Sus scrofa NDUFB11 (NADH dehydrogenase [ubiquinone] 1 beta subcomplex subunit 11, mitochondrial)

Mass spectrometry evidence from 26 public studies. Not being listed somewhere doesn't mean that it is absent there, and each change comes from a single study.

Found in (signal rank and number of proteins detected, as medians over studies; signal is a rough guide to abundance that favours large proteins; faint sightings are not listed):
- heart: no. 130 of 2400 (1 study)
- longissimus dorsi muscle: no. 440 of 5100 (1 study)
- heart left ventricle: no. 320 of 2400 (2 studies, 240 to 400)
- skeletal muscle: no. 420 of 3000 (1 study)
- liver: no. 640 of 5600 (1 study)
- pancreas: no. 730 of 6500 (2 studies, 620 to 830)
- caudate nucleus: no. 660 of 5100 (1 study)
- stomach fundus: no. 580 of 2400 (1 study)
- cerebral cortex: no. 810 of 4600 (1 study)
- sperm: no. 490 of 1700 (1 study)
- ileum: no. 700 of 3300 (1 study)
- duodenum: no. 750 of 3500 (1 study)
- pancreatic ductal organoids: no. 1200 of 8300 (1 study)
- proximal colon: no. 840 of 3500 (1 study)
- pituitary gland: no. 1200 of 6400 (1 study)
- sperm: no. 590 of 1500 (2 studies, 460 to 720)
- oocytes: no. 650 of 1700 (1 study)
- cecum: no. 940 of 3500 (1 study)
- jejunum: no. 980 of 3500 (1 study)
- endometrium: no. 1300 of 5100 (1 study)
- stomach pylorus: no. 1000 of 3000 (1 study)
- distal colon: no. 1100 of 3200 (1 study)
- vocal fold: no. 750 of 1600 (1 study)
- heart: no. 820 of 1400 (1 study)
- anterior pituitary cells: no. 1900 of 6400 (1 study)
- kidney: no. 1400 of 3300 (1 study)
- peripheral blood mononuclear cells: no. 1600 of 2800 (1 study)
- lung: no. 2500 of 6100 (1 study)
- lung: no. 2100 of 4600 (1 study)
- granulosa cells: no. 2200 of 3100 (1 study)

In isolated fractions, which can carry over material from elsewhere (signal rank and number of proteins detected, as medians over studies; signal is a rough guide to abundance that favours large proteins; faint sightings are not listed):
- gastric parietal cells, stimulation-associated vesicles: no. 410 of 2400 (1 study)
- gastric parietal cells, tubulovesicles: no. 420 of 2400 (1 study)

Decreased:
- longissimus dorsi muscle of small-body Lijiang pigs; 6 months vs 0 months old, small-body Lijiang pigs: 2.1× (n=3)